MCAT (Malonyl-CoA-acyl carrier protein transacylase) in Equus caballus [ENSECAP00000016542]

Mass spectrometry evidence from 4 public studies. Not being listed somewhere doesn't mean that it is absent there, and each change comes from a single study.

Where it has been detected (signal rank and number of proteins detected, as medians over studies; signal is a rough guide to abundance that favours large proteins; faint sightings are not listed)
  articular cartilage | no. 390 of 3000 (1 study)
  right ventricle | no. 880 of 4600 (1 study)
  right atrium | no. 1400 of 3900 (2 studies, 980 to 1700)
  left ventricle | no. 1300 of 3600 (2 studies, 950 to 1700)
  left atrium | no. 1400 of 3100 (3 studies, 940 to 1500)